Title: Magea13, MAGE family member A13 in Rattus norvegicus [Q5XIK4]

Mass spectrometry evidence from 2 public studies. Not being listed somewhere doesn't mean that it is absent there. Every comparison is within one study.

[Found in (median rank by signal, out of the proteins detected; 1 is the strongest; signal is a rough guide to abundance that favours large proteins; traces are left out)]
  NR8383 cells | rank 2200 of 6000 (1 study)
  testis | rank 2800 of 5600 (1 study)

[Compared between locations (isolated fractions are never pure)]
  testis vs kidney [Rattus norvegicus]: quantified only in testis (n=4)